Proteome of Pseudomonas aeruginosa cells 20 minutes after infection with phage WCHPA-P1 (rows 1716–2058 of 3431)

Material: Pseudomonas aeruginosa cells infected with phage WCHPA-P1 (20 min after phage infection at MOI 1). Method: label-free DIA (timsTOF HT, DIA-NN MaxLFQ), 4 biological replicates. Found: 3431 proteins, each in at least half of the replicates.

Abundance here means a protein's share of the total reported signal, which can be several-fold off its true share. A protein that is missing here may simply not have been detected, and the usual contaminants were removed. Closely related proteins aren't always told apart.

rank,gene_name,accession,description,share (ppm),seen_in
1716,thrB,P29364,Homoserine kinase,58,4/4
1717,PA1140,Q9I4J5,Cupin type-2 domain-containing protein,58,4/4
1718,ptsH,Q9HVV2,Phosphocarrier protein HPr,58,4/4
1719,liuR,Q9I295,Regulator of liu genes,58,4/4
1720,cobJ,Q9HZU4,Precorrin-3 methylase CobJ,57,4/4
1721,phoB,P23620,Phosphate regulon transcriptional regulatory protein PhoB,57,4/4
1722,ppiC2,Q9HWK5,Peptidyl-prolyl cis-trans isomerase C,57,4/4
1723,PA3649,Q9HXY3,Putative zinc metalloprotease PA3649,57,4/4
1724,PA1611,Q9I3B1,histidine kinase,57,4/4
1725,PA4388,Q9HW16,DUF2470 domain-containing protein,57,4/4
1726,PA1407,Q9I3T7,S-adenosylmethionine-dependent methyltransferase domain-containing protein,57,4/4
1727,dgcP,Q9HT84,Diguanylate cyclase DgcP,57,4/4
1728,PA2117,Q9I1Z8,ATPase,57,4/4
1729,dnaG,Q9I5W0,DNA primase,57,4/4
1730,PA4718,Q9HV80,SecDF P1 head subdomain domain-containing protein,57,4/4
1731,cheY,Q51455,Chemotaxis protein CheY,57,4/4
1732,fahA,Q9I2A2,fumarylacetoacetase,57,4/4
1733,PA0876,Q9I569,Probable transcriptional regulator,57,4/4
1734,PA2536,Q9I0U8,Probable phosphatidate cytidylyltransferase,56,4/4
1735,cmoB,Q9I5G4,tRNA U34 carboxymethyltransferase,56,4/4
1736,glmR,Q9HT24,GlmR transcriptional regulator,56,4/4
1737,PA0117,Q9I715,Probable short chain dehydrogenase,56,4/4
1738,PA0469,Q9I649,Protein phosphatase 2C domain-containing protein,56,4/4
1739,potA,Q9I5T5,Spermidine/putrescine import ATP-binding protein PotA,56,4/4
1740,mnmE,Q9HT07,tRNA modification GTPase MnmE,56,4/4
1741,PA2573,Q9I0R3,Probable chemotaxis transducer,56,4/4
1742,hutU,Q9HU83,Urocanate hydratase,56,4/4
1743,PA2583,Q9I0Q3,histidine kinase,56,4/4
1744,PA4992,Q9HUH3,NADP-dependent oxidoreductase domain-containing protein,56,4/4
1745,desA,Q9I6K4,"Delta-9 fatty acid desaturase, DesA",56,4/4
1746,PA2578,Q9I0Q8,Acetyltransferase PA2578,56,4/4
1747,hisC2,Q9HZ68,Histidinol-phosphate aminotransferase 2,56,4/4
1748,PA3018,Q9HZI8,Uncharacterized protein,56,4/4
1749,PA1015,Q9I4V8,Probable transcriptional regulator,56,4/4
1750,rtcR,Q9HVK3,Transcriptional regulator RtcR,56,4/4
1751,PA2530,Q9I0V3,Metalloprotease TldD/E C-terminal domain-containing protein,55,4/4
1752,PA0605,Q9I5T3,Probable permease of ABC transporter,55,4/4
1753,PA3459,Q9HYE7,asparagine synthase (glutamine-hydrolyzing),55,4/4
1754,PA5437,Q9HTC9,Probable transcriptional regulator,55,4/4
1755,PA0156,Q9I6X6,Probable Resistance-Nodulation-Cell Division (RND) efflux membrane fusion protein,55,4/4
1756,PA3130,Q9HZ94,Acyl-CoA thioesterase,54,4/4
1757,PA5488,Q9HT83,Endonuclease/exonuclease/phosphatase domain-containing protein,54,4/4
1758,PA1442,Q9I3Q5,Flagellar protein FliL,54,4/4
1759,PA3022,Q9HZI4,MOSC domain-containing protein,54,4/4
1760,PA2289,Q9I1I6,TonB-dependent receptor,54,4/4
1761,glnD,Q9Z9H0,Bifunctional uridylyltransferase/uridylyl-removing enzyme,54,4/4
1762,tesB,Q9HX74,Acyl-CoA thioesterase II,54,4/4
1763,PA3985,Q9HX35,DUF218 domain-containing protein,54,4/4
1764,pbpA,G3XCV7,"Peptidoglycan D,D-transpeptidase MrdA",54,4/4
1765,PA2949,G3XCU7,Probable lipase,54,4/4
1766,PA5310,Q9HTP4,PLD phosphodiesterase domain-containing protein,54,4/4
1767,PA4778,Q9HV30,Uncharacterized HTH-type transcriptional regulator PA4778,54,4/4
1768,PA4374,Q9HW28,Probable Resistance-Nodulation-Cell Division (RND) efflux membrane fusion protein,54,4/4
1769,kynU,Q9I235,Kynureninase,54,4/4
1770,PA3331,Q9HYR4,Cytochrome P450,54,4/4
1771,prpD,Q9I5E6,2-methylcitrate dehydratase,53,4/4
1772,PA2469,Q9I113,Probable transcriptional regulator,53,4/4
1773,PA3356,Q9HYP0,GS catalytic domain-containing protein,53,4/4
1774,mtgA,Q9I6B7,Biosynthetic peptidoglycan transglycosylase,53,4/4
1775,PA3289,Q9HYV4,3-isopropylmalate dehydratase,53,4/4
1776,PA2551,Q9I0T3,Probable transcriptional regulator,53,4/4
1777,PA5251,Q9HTU3,Small-conductance mechanosensitive channel,53,4/4
1778,soxB,Q9HTE8,Sarcosine oxidase subunit beta,53,4/4
1779,recX,P37860,Regulatory protein RecX,52,4/4
1780,PA3317,Q9HYS7,Outer membrane lipoprotein,52,4/4
1781,PA2713,Q9I0C9,HTH hxlR-type domain-containing protein,52,4/4
1782,PA2204,Q9I1R3,Probable binding protein component of ABC transporter,52,4/4
1783,plsB,Q9HXW7,Glycerol-3-phosphate acyltransferase,52,4/4
1784,PA5120,Q9HU64,Secreted protein,52,4/4
1785,mifR,Q9HT62,MifR,52,4/4
1786,PA4290,Q9HWB0,Probable chemotaxis transducer,52,4/4
1787,PA4787,Q9HV21,Probable transcriptional regulator,52,4/4
1788,PA1759,Q9I2Y0,Probable transcriptional regulator,52,4/4
1789,PA3739,Q9HXQ5,Probable sodium/hydrogen antiporter,51,4/4
1790,PA4880,Q9HUT3,ferroxidase,51,4/4
1791,PA0951,Q9I507,UPF0761 membrane protein PA0951,51,4/4
1792,PA2552,Q9I0T2,Probable acyl-CoA dehydrogenase,51,4/4
1793,nmoA,Q9HWH9,Nitronate monooxygenase,51,4/4
1794,PA1305,Q9I439,MFS transporter,51,4/4
1795,PA3465,Q9HYE1,Major facilitator superfamily (MFS) profile domain-containing protein,51,4/4
1796,mexE,Q9I0Y9,Resistance-Nodulation-Cell Division (RND) multidrug efflux membrane fusion protein MexE,51,4/4
1797,pabC,Q9HZN6,aminodeoxychorismate lyase,51,4/4
1798,PA4336,Q9HW65,DJ-1/PfpI domain-containing protein,51,4/4
1799,ccmF,Q9I3N2,Cytochrome c-type biogenesis protein CcmF,51,4/4
1800,PA4036,Q9HWZ1,histidine kinase,51,4/4
1801,PA4513,Q9HVQ8,Probable oxidoreductase,51,4/4
1802,PA4152,Q9HWM9,Probable hydrolase,51,3/4
1803,fdnH,Q9HUZ8,Formate dehydrogenase iron-sulfur subunit,51,4/4
1804,pslA,Q9I1N8,PslA,51,4/4
1805,pslF,Q9I1N3,PslF,51,4/4
1806,PA3526,Q9HY83,Probable outer membrane protein,51,4/4
1807,PA0467,Q9I651,GST N-terminal domain-containing protein,51,4/4
1808,PA2100,Q9I215,Probable transcriptional regulator,51,4/4
1809,PA5433,Q9HTD3,N-acetyltransferase domain-containing protein,51,4/4
1810,PA1417,Q9I3S7,Probable decarboxylase,51,4/4
1811,PA1035,Q9I4T9,Water stress and hypersensitive response domain-containing protein,50,4/4
1812,trmD,Q9HXQ1,tRNA (guanine-N(1)-)-methyltransferase,50,4/4
1813,def,Q9I7A8,Peptide deformylase,50,4/4
1814,ftsW,Q9HW00,Probable peptidoglycan glycosyltransferase FtsW,50,4/4
1815,PA3206,Q9HZ34,histidine kinase,50,4/4
1816,PA4616,Q9HVH5,Probable c4-dicarboxylate-binding protein,50,4/4
1817,cycB,Q9HTQ4,Cytochrome c5,50,4/4
1818,PA4170,Q9HWL1,FAD/NAD(P)-binding domain-containing protein,50,4/4
1819,PA1141,Q9I4J4,Probable transcriptional regulator,50,4/4
1820,cheB3,Q9HXT8,Protein-glutamate methylesterase/protein-glutamine glutaminase 3,50,4/4
1821,mltB1,Q9HVX3,Soluble and membrane-bound lytic transglycosylase,50,4/4
1822,PA4323,Q9HW78,DUF58 domain-containing protein,50,4/4
1823,PA4182,Q9HWJ9,FMN-binding negative transcriptional regulator,50,4/4
1824,recF,Q9I7C3,DNA replication and repair protein RecF,50,4/4
1825,rpiA,Q9I6G1,Ribose-5-phosphate isomerase A,50,4/4
1826,iscU,Q9HXI9,Iron-sulfur cluster assembly scaffold protein IscU,50,4/4
1827,PA1451,Q9I3Q0,TPM domain-containing protein,50,4/4
1828,glk,Q9HZ46,Glucokinase,50,4/4
1829,PA4916,Q9HUP7,Nudix hydrolase domain-containing protein,50,4/4
1830,cobW,Q9HZQ2,Zinc chaperone CobW,49,4/4
1831,PA0171,Q9I6W1,ATP-binding protein,49,4/4
1832,spoT,Q9HTM0,"guanosine-3',5'-bis(diphosphate) 3'-diphosphatase",49,4/4
1833,PA0225,Q9I6R3,Probable transcriptional regulator,49,4/4
1834,glyA2,Q9I138,Serine hydroxymethyltransferase 2,49,4/4
1835,PA3748,Q9HXP6,HlyC/CorC family transporter,49,4/4
1836,PA0475,Q9I643,Probable transcriptional regulator,49,4/4
1837,PA4933,Q9HUN1,Transmembrane protein,49,4/4
1838,bfiR,Q9HWI5,BfiR,49,4/4
1839,rlmG,Q9HVH4,Ribosomal RNA large subunit methyltransferase G,49,4/4
1840,PA3768,Q9HXM7,Probable metallo-oxidoreductase,49,4/4
1841,PA1831,Q9I2R4,Histidine phosphatase family protein,49,4/4
1842,PA4659,Q9HVD3,Probable transcriptional regulator,49,4/4
1843,PA0946,Q9I512,DUF2066 domain-containing protein,49,4/4
1844,bdlA,Q9I3S1,Biofilm dispersion protein BdlA,48,4/4
1845,PA1576,Q9I3E1,Probable 3-hydroxyisobutyrate dehydrogenase,48,4/4
1846,PA1047,Q9I4S7,Probable esterase,48,4/4
1847,ubiG,Q9HZ63,Ubiquinone biosynthesis O-methyltransferase,48,4/4
1848,PA4321,Q9HW80,DUF4350 domain-containing protein,48,4/4
1849,PA5273,Q9HTS7,Transmembrane protein,48,4/4
1850,cobL,Q9HZU0,"Precorrin-6Y C(5,15)-methyltransferase [decarboxylating]",48,4/4
1851,folM,Q9HYG9,Dihydromonapterin reductase,48,4/4
1852,PA4604,Q9HVI5,CobW C-terminal domain-containing protein,48,4/4
1853,rsmG,Q9HT10,Ribosomal RNA small subunit methyltransferase G,48,4/4
1854,PA5459,Q9HTB1,Methyltransferase type 11 domain-containing protein,48,4/4
1855,rnt,Q9HY82,Ribonuclease T,48,4/4
1856,PA3271,Q9HYX0,histidine kinase,48,4/4
1857,PA1539,Q9I3H4,HTH tetR-type domain-containing protein,48,4/4
1858,mexI,Q9HWH4,Probable Resistance-Nodulation-Cell Division (RND) efflux transporter,48,4/4
1859,PA4319,Q9HW82,Stage II sporulation protein M,48,4/4
1860,PA3623,P45682,Lipoprotein NlpD/LppB homolog,48,4/4
1861,PA2789,Q9I054,Transmembrane protein,47,4/4
1862,PA4657,Q9HVD5,Renalase,47,4/4
1863,PA0446,Q9I672,CoA transferase,47,4/4
1864,PA1624,Q9I398,Uncharacterized protein PA1624,47,4/4
1865,PA1752,Q9I2Y5,2-dehydropantoate 2-reductase,47,4/4
1866,PA4889,Q9HUS4,Probable oxidoreductase,47,4/4
1867,PA2535,Q9I0U9,Probable oxidoreductase,47,4/4
1868,PA5395,Q9HTG9,Nuclear transport factor 2 family protein,47,4/4
1869,cpoB,G3XDB2,Cell division coordinator CpoB,47,4/4
1870,minE,Q9HYZ5,Cell division topological specificity factor,47,4/4
1871,rmuC,Q9I4U3,DNA recombination protein RmuC homolog,47,4/4
1872,PA2826,Q9I017,Glutathione peroxidase,47,4/4
1873,PA5245,Q9HTU9,Glyoxalase,47,4/4
1874,PA0182,Q9I6V0,Probable short-chain dehydrogenase,47,4/4
1875,pxpA1,Q9I626,5-oxoprolinase subunit A 1,47,4/4
1876,PA0641,Q9I5S5,Probable bacteriophage protein,47,4/4
1877,PA5307,Q9HTP7,Dicarboxylate transport domain-containing protein,47,4/4
1878,pppA,Q9I757,protein-serine/threonine phosphatase,47,4/4
1879,PA5071,Q9HUB2,Ribosomal RNA small subunit methyltransferase E,47,4/4
1880,PA1046,Q9I4S8,Beta-agarase,47,4/4
1881,bglX,Q9I311,beta-glucosidase,47,4/4
1882,PA3234,Q9HZ06,Probable sodium:solute symporter,47,4/4
1883,PA0953,Q9I505,Probable thioredoxin,46,4/4
1884,acsA2,Q9HV66,Acetyl-coenzyme A synthetase 2,46,4/4
1885,PA5299,Q9HTQ5,Acetyl-CoA hydrolase/transferase C-terminal domain-containing protein,46,4/4
1886,moaC,Q9HX95,Cyclic pyranopterin monophosphate synthase,46,4/4
1887,PA1578,Q9I3D9,Transmembrane protein,46,4/4
1888,pabB,Q9I2Y1,aminodeoxychorismate synthase,46,4/4
1889,PA1227,Q9I4B1,Aminoglycoside phosphotransferase domain-containing protein,46,4/4
1890,PA1509,Q9I3K3,Tle cognate immunity protein 4 C-terminal domain-containing protein,46,4/4
1891,cmaX,Q9ZIH2,Divalent cation transporter CmaX,46,4/4
1892,PA0574,Q9I5W2,Fido domain-containing protein,46,4/4
1893,PA4533,Q9HVP4,FAD/FMN-containing dehydrogenase,46,4/4
1894,braG,P21630,High-affinity branched-chain amino acid transport ATP-binding protein BraG,46,4/4
1895,PA1023,Q9I4V1,Probable short-chain dehydrogenase,46,4/4
1896,PA2911,Q9HZT6,Probable TonB-dependent receptor,46,4/4
1897,fliG,Q51464,Flagellar motor switch protein FliG,46,4/4
1898,PA2897,Q9HZV0,Probable transcriptional regulator,46,4/4
1899,rlmJ,Q9HUF0,Ribosomal RNA large subunit methyltransferase J,46,4/4
1900,PA5457,Q9HTB3,Class I SAM-dependent methyltransferase,45,4/4
1901,PA0479,Q9I639,Probable transcriptional regulator,45,4/4
1902,PA3669,Q9HXX1,DUF4340 domain-containing protein,45,4/4
1903,PA4188,Q9HWJ3,Dihydrodipicolinate synthase family protein,45,4/4
1904,PA1653,Q9I372,Probable transcriptional regulator,45,4/4
1905,PA1738,Q9I2Z9,Probable transcriptional regulator,45,4/4
1906,PA2353,Q9I1C5,Cell division protein ZapE,45,4/4
1907,rluE,Q9HX48,Ribosomal large subunit pseudouridine synthase E,45,4/4
1908,PA1283,Q9I461,Probable transcriptional regulator,45,4/4
1909,ptsN,Q9HVV4,Nitrogen regulatory protein,45,4/4
1910,coq7,Q9I5R6,3-demethoxyubiquinol 3-hydroxylase,45,4/4
1911,PA1788,Q9I2V4,DUF1289 domain-containing protein,45,4/4
1912,pqsL,Q9HWJ1,Probable FAD-dependent monooxygenase,45,4/4
1913,PA3460,Q9HYE6,Probable acetyltransferase,45,4/4
1914,PA0389,Q9I6A6,Methionine biosynthesis protein MetW,45,4/4
1915,cobS,Q9I463,Adenosylcobinamide-GDP ribazoletransferase,45,4/4
1916,pslD,Q9I1N5,PslD,45,4/4
1917,PA2601,Q9I0N6,Probable transcriptional regulator,45,4/4
1918,hudA,Q9I6N5,Pyrrole-2-carboxylic acid decarboxylase,44,4/4
1919,PA0598,G3XCX9,J domain-containing protein,44,4/4
1920,fliJ,Q9I4N0,Flagellar FliJ protein,44,4/4
1921,pyrR,Q9X6W6,Bifunctional protein PyrR,44,4/4
1922,PA2301,Q9I1H4,YbaK/aminoacyl-tRNA synthetase-associated domain-containing protein,44,4/4
1923,PA2407,Q9I174,Probable adhesion protein,44,4/4
1924,PA1357,Q9I3Y7,YbaK/aminoacyl-tRNA synthetase-associated domain-containing protein,44,4/4
1925,narL,Q9HXD3,Two-component response regulator NarL,44,4/4
1926,cysH,O05927,Adenosine 5'-phosphosulfate reductase,44,4/4
1927,ispF,P57708,"2-C-methyl-D-erythritol 2,4-cyclodiphosphate synthase",44,4/4
1928,rodA,G3XD88,Peptidoglycan glycosyltransferase MrdB,44,4/4
1929,PA2632,Q9I0K6,Histone acetyltransferase HPA2,44,4/4
1930,PA5008,G3XD48,Heptose kinase,44,4/4
1931,PA4899,Q9HUR4,Probable aldehyde dehydrogenase,44,4/4
1932,PA2229,Q9I1P0,MOSC domain-containing protein,44,4/4
1933,dctB,Q9HU20,C4-dicarboxylate transport sensor protein DctB,44,4/4
1934,PA4335,Q9HW66,Ribbon-helix-helix domain-containing protein,44,4/4
1935,PA1836,Q9I2Q9,Probable transcriptional regulator,44,4/4
1936,PA3754,Q9HXP1,Nudix hydrolase domain-containing protein,44,4/4
1937,PA4340,Q9HW61,Lipid/polyisoprenoid-binding YceI-like domain-containing protein,44,4/4
1938,PA1228,Q9I4B0,Uncharacterized protein,43,3/4
1939,ddlB,Q9LCT6,D-alanine--D-alanine ligase B,43,4/4
1940,iscA,Q9HXJ0,Iron-binding protein IscA,43,4/4
1941,PA3086,Q9HZC2,Rhomboid family intramembrane serine protease,43,4/4
1942,PA0126,Q9I706,Lipoprotein,43,4/4
1943,modA,Q9I2N2,Tungstate/molybdate/chromate-binding protein ModA,43,4/4
1944,np20,Q9HT74,Transcriptional regulator np20,43,4/4
1945,PA0558,Q9I5X8,Methyltransferase type 11 domain-containing protein,43,4/4
1946,rmd,Q9HTB6,GDP-6-deoxy-D-mannose reductase,43,4/4
1947,PA4327,Q9HW74,Tetratricopeptide repeat protein,43,4/4
1948,PA1440,Q9I3Q7,YecA family protein,43,4/4
1949,mraY,Q9HVZ8,Phospho-N-acetylmuramoyl-pentapeptide-transferase,43,4/4
1950,glsA,Q9I387,Glutaminase,43,4/4
1951,cobQ,Q9I467,Cobyric acid synthase,43,4/4
1952,PA0827,Q9I5B2,Secreted protein,43,4/4
1953,flgH,Q9I4P6,Flagellar L-ring protein,43,4/4
1954,creB,Q9I655,Two-component response regulator CreB,43,4/4
1955,PA2895,Q9HZV2,Anti-sigma factor SbrR,43,4/4
1956,pdxJ,Q9I5G5,Pyridoxine 5'-phosphate synthase,43,4/4
1957,liuE,Q9I2A0,3-hydroxy-3-isohexenylglutaryl-CoA/hydroxy-methylglutaryl-CoA lyase,43,4/4
1958,gacA,Q51373,Response regulator GacA,43,4/4
1959,PA3890,Q9HXC3,Probable permease of ABC transporter,42,4/4
1960,PA2332,Q9I1E6,Probable transcriptional regulator,42,4/4
1961,PA5195,Q9HTZ4,Heat shock protein 15,42,4/4
1962,PA1403,Q9I3U1,Probable transcriptional regulator,42,4/4
1963,hchA,Q9I4K0,Protein/nucleic acid deglycase HchA,42,4/4
1964,PA3466,Q9HYE0,Probable ATP-dependent RNA helicase,42,4/4
1965,PA1660,Q9I365,Type VI secretion system baseplate subunit TssF,42,4/4
1966,PA2718,Q9I0C4,HTH-type transcriptional regulator CueR,42,4/4
1967,atuD,Q9HZV8,Citronellyl-CoA dehydrogenase involved in catabolism of citronellol,42,4/4
1968,PA1209,Q9I4C9,Rhodanese domain-containing protein,42,4/4
1969,fadD2,Q9HYU3,Long-chain-fatty-acid--CoA ligase,42,4/4
1970,PA3979,Q9HX39,DUF1820 family protein,42,4/4
1971,PA4320,Q9HW81,Protein-glutamine gamma-glutamyltransferase-like C-terminal domain-containing protein,42,4/4
1972,fruA,Q9HY57,protein-N(pi)-phosphohistidine--D-fructose phosphotransferase,42,4/4
1973,azu,P00282,Azurin,42,4/4
1974,oprB,Q51485,Porin B,42,4/4
1975,cysT,Q9I6K8,Sulfate transport system permease protein CysT,42,4/4
1976,pstA,Q9HTJ5,Phosphate transport system permease protein PstA,42,4/4
1977,PA0758,Q9I5H1,HDOD domain-containing protein,42,4/4
1978,PA0732,Q9I5J7,"L,D-TPase catalytic domain-containing protein",42,4/4
1979,PA2737,Q9I0A5,HTH merR-type domain-containing protein,42,4/4
1980,ctpH,G3XDA3,Methyl-accepting chemotaxis protein CtpH,41,4/4
1981,PA3199,Q9HZ41,YrdC-like domain-containing protein,41,4/4
1982,PA1117,Q9I4L8,Uncharacterized protein,41,4/4
1983,rsmC,Q9HVG4,Ribosomal RNA small subunit methyltransferase C,41,4/4
1984,PA1365,Q9I3X9,Probable siderophore receptor,41,4/4
1985,lpxK,Q9HZM3,Tetraacyldisaccharide 4'-kinase,41,4/4
1986,aguA,Q9I6J9,Agmatine deiminase,41,4/4
1987,PA1056,Q9I4R8,Probable NADH dehydrogenase,41,4/4
1988,PA0599,Q9I5T9,DUF3530 family protein,41,4/4
1989,PA2438,Q9I144,Protein HflC,41,4/4
1990,PA2533,Q9I0V1,Probable sodium:alanine symporter,41,4/4
1991,PA1521,Q9I3J2,Guanine deaminase,41,4/4
1992,PA3685,Q9HXV5,tRNA threonylcarbamoyladenosine biosynthesis protein TsaB,41,4/4
1993,pslG,Q9I1N2,PslG,41,4/4
1994,bifA,Q9HW35,cyclic-guanylate-specific phosphodiesterase,41,4/4
1995,PA1558,Q9I3F9,KANL3/Tex30 alpha/beta hydrolase-like domain-containing protein,40,4/4
1996,fliN,Q51466,Flagellar motor switch protein FliN,40,4/4
1997,PA1772,Q9I2W7,Putative 4-hydroxy-4-methyl-2-oxoglutarate aldolase,40,4/4
1998,PA0623,Q9I5S9,Probable bacteriophage protein,40,4/4
1999,mexH,Q9HWH5,Probable Resistance-Nodulation-Cell Division (RND) efflux membrane fusion protein,40,4/4
2000,PA3778,Q9HXL7,Probable transcriptional regulator,40,4/4
2001,braE,P21628,High-affinity branched-chain amino acid transport system permease protein BraE,40,4/4
2002,PA1044,Q9I4T0,Copper resistance protein D domain-containing protein,40,4/4
2003,PA4685,Q9HVB0,Chromosome partitioning protein,40,4/4
2004,PA1688,G3XD03,Uncharacterized protein,40,4/4
2005,plsX,Q9HZN5,Phosphate acyltransferase,40,4/4
2006,PA1513,Q9I3K0,Urate oxidase N-terminal domain-containing protein,40,4/4
2007,hitB,Q9HVA7,Iron (III)-transport system permease HitB,40,4/4
2008,pqqC,Q9I2C2,Pyrroloquinoline-quinone synthase,40,4/4
2009,PA3920,Q9HX93,Probable metal transporting P-type ATPase,40,4/4
2010,PA1913,Q9I2J1,Uncharacterized protein,40,4/4
2011,PA2449,Q9I133,HTH-type transcriptional regulatory protein TyrR,40,4/4
2012,PA2463,Q9I119,POTRA domain-containing protein,40,4/4
2013,PA1050,Q9I4S4,CdaR family transcriptional regulator,40,4/4
2014,PA1418,Q9I3S6,Probable sodium:solute symport protein,40,4/4
2015,mexF,Q9I0Y8,Efflux pump membrane transporter,40,4/4
2016,mexC,G3XD25,Resistance-Nodulation-Cell Division (RND) multidrug efflux membrane fusion protein MexC,40,4/4
2017,PA4400,Q9HW06,8-oxo-dGTP diphosphatase,40,4/4
2018,PA3124,Q9HZA0,Probable transcriptional regulator,39,4/4
2019,pmrA,Q9HV32,Response regulator protein PmrA,39,4/4
2020,PA3678,Q9HXW2,Probable transcriptional regulator,39,4/4
2021,opmD,Q9HWH3,Probable outer membrane protein,39,4/4
2022,morA,Q9HVI8,Motility regulator,39,4/4
2023,PA4683,Q9HVB2,Uncharacterized protein,39,3/4
2024,PA0575,Q9I5W1,Bifunctional diguanylate cyclase/phosphodiesterase,39,4/4
2025,xerC,Q51566,Tyrosine recombinase XerC,39,4/4
2026,PA4174,Q9HWK7,Probable transcriptional regulator,39,4/4
2027,PA1298,Q9I446,Metal/formaldehyde-sensitive transcriptional repressor,39,4/4
2028,ampG,G3XCT7,AmpG,39,4/4
2029,PA3409,Q9HYJ6,Probable transmembrane sensor,39,4/4
2030,mucA,P38107,Sigma factor AlgU negative regulatory protein,39,4/4
2031,PA3943,Q9HX73,SagB/ThcOx family dehydrogenase,39,4/4
2032,PA1944,Q9I2G0,ATP-grasp domain-containing protein,39,4/4
2033,PA1200,Q9I4D8,O-methyltransferase,39,4/4
2034,aat,Q9I0M1,Leucyl/phenylalanyl-tRNA--protein transferase,39,4/4
2035,phnN,Q9HYM8,"Ribose 1,5-bisphosphate phosphokinase PhnN",39,4/4
2036,PA4375,Q9HW27,Probable Resistance-Nodulation-Cell Division (RND) efflux transporter,39,4/4
2037,PA1880,Q9I2L7,Probable oxidoreductase,39,4/4
2038,bexR,Q9I150,"Bistable expression regulator, BexR",39,4/4
2039,PA5113,Q9HU71,DUF3999 domain-containing protein,39,4/4
2040,PA1463,G3XCY3,CheW-like domain-containing protein,39,4/4
2041,PA5456,Q9HTB4,Glycosyltransferase,39,4/4
2042,PA1201,Q9I4D7,Probable transcriptional regulator,39,4/4
2043,PA2985,Q9HZL9,DUF2062 domain-containing protein,39,4/4
2044,PA5547,Q9HT27,HAD-IB family hydrolase,39,4/4
2045,rluB,Q9HZ55,Ribosomal large subunit pseudouridine synthase B,38,4/4
2046,tssF1,Q9I744,Type VI secretion system component TssF1,38,4/4
2047,PA2543,Q9I0U1,Translocation and assembly module subunit TamA,38,4/4
2048,nirM,P00099,Cytochrome c-551,38,4/4
2049,flgI,Q9I4P5,Flagellar P-ring protein,38,4/4
2050,xcpY,P25060,Type II secretion system protein L,38,4/4
2051,xdhA,Q9I3I9,Xanthine dehydrogenase,38,4/4
2052,PA0221,Q9I6R7,Probable aminotransferase,38,4/4
2053,PA0663,Q9I5Q8,Transmembrane protein,38,4/4
2054,PA3844,Q9HXG2,GST N-terminal domain-containing protein,38,4/4
2055,PA1623,Q9I399,Glutathione S-transferase,38,4/4
2056,opdC,Q9I6X0,Histidine porin OpdC,38,4/4
2057,PA2906,Q9HZU1,Probable oxidoreductase,38,4/4
2058,mrcB,G3XD31,Penicillin-binding protein 1B,38,4/4